# Caenorhabditis elegans cel-1 – mRNA-capping enzyme [Q17607]

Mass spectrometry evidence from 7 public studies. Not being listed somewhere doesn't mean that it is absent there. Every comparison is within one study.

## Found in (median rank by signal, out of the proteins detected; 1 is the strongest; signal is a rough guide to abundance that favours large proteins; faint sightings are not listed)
- whole body | rank 3500 of 5200 (2 studies, 3400 to 3600)
- whole animal | rank 3900 of 6000 (1 study)

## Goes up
- whole L1 larvae of Caenorhabditis elegans (wild type N2) | UV-B (60 mJ/cm2, 6 h) vs mock treatment | 2× (n=5)
- whole L1 larvae of Caenorhabditis elegans lin-52(n771) mutants | UV-B (60 mJ/cm2, 6 h) vs mock treatment | 2.2× (n=5)
- insoluble protein aggregates from Caenorhabditis elegans | day 6 vs day 0, wild type | 5.4× (n=3)

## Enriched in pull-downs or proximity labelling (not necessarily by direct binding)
- streptavidin pull-downs of biotinylated proteins from whole Caenorhabditis elegans animals | DAF-16::TurboID pull-down vs control line pull-down, wild-type background | quantified only in DAF-16 wild type (n=3)
- streptavidin pull-downs of biotinylated proteins from whole Caenorhabditis elegans animals | DAF-16::TurboID pull-down in daf-2(e1370) vs control line pull-down | quantified only in DAF-16 daf-2 (n=3)
- TurboID proximity-labelling pull-downs from adult Caenorhabditis elegans | TurboID::NPP-14 pull-down vs TurboID::PIE-1 3'UTR control | 4.5× (n=3)